# Ube2a, Ubiquitin-conjugating enzyme E2 A, Mus musculus

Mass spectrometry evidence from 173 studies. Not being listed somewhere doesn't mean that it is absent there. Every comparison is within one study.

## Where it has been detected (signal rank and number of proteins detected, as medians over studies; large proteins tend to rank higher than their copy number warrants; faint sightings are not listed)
  spinal cord stem cell cultures	rank 1000 of 7700 (1 study)
  hematopoietic progenitor cells	rank 1400 of 6600 (1 study)
  oocytes and preimplantation embryos	rank 870 of 2600 (1 study)
  quadriceps muscle	rank 1200 of 4000 (1 study)
  small intestine	rank 1600 of 6900 (1 study)
  kidney glomerulus	rank 1900 of 8800 (1 study)
  forearm bone	rank 1800 of 6400 (1 study)
  femur	rank 1800 of 6200 (1 study)
  pancreatic epithelial cells	rank 1700 of 5400 (1 study)
  intestine	rank 2100 of 7800 (2 studies, 1400 to 2700)
  pelvis	rank 1900 of 6100 (1 study)
  cultured microglia	rank 2100 of 7000 (1 study)
  oocytes	rank 1500 of 3700 (3 studies, 1300 to 3600)
  BV-2 cells	rank 2000 of 6200 (3 studies, 1500 to 4300)
  small cell lung cancer cells	rank 2100 of 5700 (1 study)
  neural progenitor cells	rank 2200 of 6300 (1 study)
  cancer-associated fibroblasts	rank 2100 of 5500 (1 study)
  Hepa 1-6 cells	rank 2200 of 6100 (2 studies, 660 to 3700)
  full-grown oocytes	rank 1700 of 3400 (1 study)
  late 2-cell embryo	rank 2100 of 5200 (2 studies)
  neural stem cells	rank 2300 of 6000 (2 studies, 2100 to 2500)
  embryonic cerebral cortex	rank 2300 of 6200 (2 studies, 1700 to 2900)
  thymus	rank 2700 of 7900 (2 studies, 2200 to 3100)
  CD4+ T cells	rank 2400 of 6100 (5 studies, 1100 to 4600)
  skeletal muscle	rank 2500 of 6500 (3 studies, 1900 to 4600)
  blastocyst	rank 2100 of 4300 (2 studies, 1700 to 2500)
  late 1-cell embryo	rank 2400 of 5200 (2 studies, 2000 to 2700)
  MII oocytes	rank 2400 of 5200 (2 studies, 2000 to 2700)
  AML cells	rank 2500 of 5600 (1 study)
  bone marrow-derived macrophages	rank 2700 of 6400 (4 studies, 1400 to 5200)
  retinal progenitor cells	rank 2300 of 4700 (1 study)
  AML12 cells	rank 2600 of 5800 (2 studies, 2300 to 2800)
  iKras PDAC cells	rank 2400 of 5100 (1 study)
  primary hepatocytes	rank 2400 of 4900 (2 studies, 2200 to 2600)
  granulosa cells	rank 2000 of 3200 (1 study)
  embryonic stem cells	rank 2800 of 6400 (9 studies, middle half 2600 to 3400)
  RAW264.7 cells	rank 2700 of 5700 (2 studies, 2400 to 3100)
  sciatic nerve	rank 3000 of 7000 (3 studies, 2900 to 4700)
  calvarial osteoblasts	rank 2500 of 4800 (1 study)
  neuroblastoma tumor	rank 3400 of 8200 (2 studies, 2700 to 4000)
  muscle stem cells	rank 3100 of 6900 (1 study)
  immortalized bone marrow-derived macrophages	rank 3000 of 6300 (1 study)
  gonadal white adipocytes	rank 3300 of 7600 (1 study)
  retina	rank 3200 of 6900 (2 studies, 3100 to 3300)
  activated B cells	rank 3400 of 7800 (2 studies, 3000 to 3700)
  spleen	rank 3500 of 8200 (6 studies, 1900 to 4600)
  T cells	rank 3200 of 6800 (2 studies, 2700 to 3700)
  microglia	rank 3200 of 7000 (3 studies, 2300 to 4800)
  colon	rank 3700 of 8800 (3 studies, 1600 to 4500)
  cerebral cortex	rank 3300 of 6900 (6 studies, 2400 to 5900)
  pancreatic islets	rank 3400 of 7200 (2 studies, 2600 to 4100)
  lung	rank 3400 of 7400 (6 studies, 1300 to 5300)
  pancreatic cancer cells	rank 3400 of 7100 (1 study)
  J774A.1 cells	rank 3100 of 5900 (1 study)
  brown adipose tissue	rank 3100 of 6000 (2 studies, 3000 to 3300)
  heart	rank 3000 of 5100 (4 studies, 2700 to 3100)
  liver	rank 3400 of 6400 (21 studies, middle half 2800 to 4000)
  bone marrow pro/pre-B cells	rank 2800 of 4200 (1 study)
  large intestine	rank 3700 of 7300 (1 study)
  CD8+ T cells	rank 3500 of 6700 (9 studies, middle half 2600 to 3900)
  CLU177 cells	rank 2800 of 4100 (1 study)
  podocytes	rank 3700 of 7400 (1 study)
  mast cells	rank 3600 of 6600 (1 study)
  cerebellum	rank 3600 of 6900 (3 studies, 2900 to 4200)
  hippocampus	rank 3600 of 6700 (6 studies, 1900 to 5800)
  nucleus accumbens	rank 3200 of 5400 (1 study)
  IMG microglial cells	rank 4000 of 7700 (2 studies)
  bone marrow	rank 3900 of 7600 (2 studies, 2800 to 5100)
  kidney	rank 4000 of 7700 (4 studies, 2600 to 5300)
  embryonic fibroblasts	rank 3700 of 6500 (14 studies, middle half 2500 to 4200)
  testis	rank 4400 of 8900 (2 studies, 2700 to 6100)
  head	rank 3600 of 5800 (1 study)
  Ba/F3 cells	rank 3600 of 5700 (1 study)
  subcutaneous white adipose tissue	rank 4000 of 7100 (2 studies, 3900 to 4000)
  NIH-3T3 cells	rank 4000 of 6800 (2 studies, 3800 to 4100)
  gastruloids	rank 3600 of 5500 (1 study)
  spinal cord neural stem cells	rank 3500 of 5400 (1 study)
  brain	rank 4000 of 6600 (6 studies, 1500 to 4500)
  immortalized macrophages	rank 3500 of 4900 (1 study)
  Th17 cells	rank 3800 of 6000 (1 study)
  gonadal adipose tissue	rank 4000 of 6400 (1 study)
  ovary	rank 3900 of 5900 (1 study)
  cytotoxic T cells	rank 4100 of 6600 (5 studies, 3400 to 4600)
  stomach	rank 4500 of 7700 (3 studies, 2700 to 4600)
  somites	rank 4500 of 7500 (1 study)
  liver sinusoidal endothelial cells	rank 4200 of 6500 (1 study)
  epididymal white adipose tissue	rank 4300 of 6700 (2 studies, 4200 to 4300)
  spermatogonia	rank 4400 of 7300 (1 study)
  CGR8 cells	rank 4100 of 6000 (1 study)
  anterior presomitic mesoderm	rank 4900 of 7500 (1 study)
  posterior presomitic mesoderm	rank 4900 of 7400 (1 study)
  glomeruli	rank 5800 of 9700 (1 study)
  MIN6 cells	rank 5500 of 8300 (1 study)
  blood progenitor cells	rank 5600 of 8300 (1 study)

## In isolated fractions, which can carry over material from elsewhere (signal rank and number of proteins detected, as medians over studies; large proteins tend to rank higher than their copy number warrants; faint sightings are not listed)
  bone marrow neutrophils, neutrophil extracellular traps	rank 1200 of 4600 (1 study)
  bone marrow, cytoplasm	rank 1900 of 7300 (1 study)

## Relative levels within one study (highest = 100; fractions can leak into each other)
  late 1-cell embryo 100, MII oocytes 89, 4-cell embryo 82, late 2-cell embryo 81, down to blastocyst 29

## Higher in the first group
  LPS + IL-4 stimulation vs naive, in primary B cells from mouse lymph nodes, activated in culture: 3.1-fold (n=3)
  activated vs naive, in primary B cells from mouse lymph nodes: 3.4-fold (n=3)
  LPS and IL-4 (24 h) vs naive, in CD19+ B cells sorted from lymph nodes of adult C57BL/6 mice: 1.8-fold (n=3)
  anti-CD40 + IL-4 (40 h) vs naive, in B cells purified from lymph nodes of adult C57BL/6 mice: 1.9-fold (n=3)
  anti-IgM (40 h) vs naive, in B cells purified from lymph nodes of adult C57BL/6 mice: 2.2-fold (n=3)
  anti-IgM + anti-CD40 (40 h) vs naive, in B cells purified from lymph nodes of adult C57BL/6 mice: 3-fold (n=3)
  anti-IgM + anti-CD40 + IL-4 (40 h) vs naive, in B cells purified from lymph nodes of adult C57BL/6 mice: 2.7-fold (n=3)
  anti-IgM + IL-4 (40 h) vs naive, in B cells purified from lymph nodes of adult C57BL/6 mice: 2.5-fold (n=3)
  heterozygous Chchd10 mutant knock-in vs wild type, in heart tissue of mice: 1.3-fold (n=4)
  IL-4 and IL-33 vs untreated, in cultured primary mouse mast cells: 2-fold (n=4)
  postnatal day 5 vs day 2, in oocytes isolated from mouse ovaries: 1.8-fold (n=6)

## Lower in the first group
  TLR9 ligand added vs none, in wild-type B cells stimulated with anti-IgM and anti-CD40, in splenic CD23+ B cells from mice, purified and stimulated in vitro: 1.3-fold (n=4)
  TLR9 ligand added vs none, in Rock1 knockout B cells stimulated with anti-IgM and anti-CD40, in splenic CD23+ B cells from mice, purified and stimulated in vitro: 1.4-fold (n=4)
  blastocyst vs full-grown oocyte, in blastocysts from C57BL/6J female x PWK/PhJ male mice, cultured in vitro from 8-cell embryos vs full-grown oocytes of C57BL/6J female mice: 1.8-fold (n=2)
  Compound 27 Elovl1 inhibitor (7 days) vs vehicle, in membrane fraction of bone marrow cells from INR leukemic mice co-cultured with bone marrow endothelial cells: 1.9-fold (n=3)
  4 weeks vs 1 week of age, in brain of C57BL/6J mice: 1.5-fold (n=9)
  FOXK1 overexpression vs empty vector, both activated with CD3/CD28 for 48 h, in primary CD4+ T cells from mice transduced with a Foxk1 vector vs primary CD4+ T cells from mice transduced with an empty vector: 1.7-fold (n=4)
  CYLD-deficient vs wild-type, day 3 of reprogramming, in mouse embryonic fibroblasts and early iPSC colonies during reprogramming with Yamanaka factors: 1.9-fold (n=3)
  CYLD-deficient vs wild-type, day 4 of reprogramming, in mouse embryonic fibroblasts and early iPSC colonies during reprogramming with Yamanaka factors: 2.6-fold (n=3)
  APP NL-G-F knock-in vs wild type, 6 months old, in CD11b-positive microglia isolated from cerebrum of mice: 1.7-fold (n=3)
  8F mini-oocytes (day 21) vs in vivo fully grown oocytes, in oocyte-like cells (mini-oocytes) induced in culture from mouse embryonic stem cells vs fully grown oocytes collected from ovaries of mice: 2.2-fold (n=3)
  beta-cell Vps41 knockout vs floxed control, in pancreatic islets of female mice: 1.7-fold (n=3)
  24 h 2D culture of primary hepatocytes vs whole liver, in primary hepatocytes isolated from liver of adult male C57BL/6NTac mice and 2D-cultured vs liver of adult male C57BL/6NTac mice: 2.4-fold (n=8)

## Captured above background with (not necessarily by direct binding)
  hydroxylamine-treated vs no-hydroxylamine control, untreated cells, in acyl-biotin exchange pull-downs from immortalized mouse bone marrow-derived macrophages: quantified only in untreated HA+ (n=3)
  hydroxylamine-treated vs no-hydroxylamine control, LPS-stimulated cells, in acyl-biotin exchange pull-downs from immortalized mouse bone marrow-derived macrophages: quantified only in LPS HA+ (n=3)

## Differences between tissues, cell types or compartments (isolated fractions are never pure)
  pDC vs cDC2, in Mus musculus: 2.1-fold higher (n=4)